Title: FHIT (Bifunctional bis(5'-adenosyl)-triphosphatase/adenylylsulfatase FHIT), Arabidopsis thaliana

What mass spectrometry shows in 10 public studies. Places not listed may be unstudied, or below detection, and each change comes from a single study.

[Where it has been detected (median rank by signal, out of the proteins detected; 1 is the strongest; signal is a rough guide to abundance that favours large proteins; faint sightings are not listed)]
- seedling — no. 2400 of 5400 (6 studies, 460 to 2800)
- whole plant — no. 2800 of 4900 (3 studies, 2400 to 3200)
- cell suspension culture — no. 2900 of 4800 (1 study)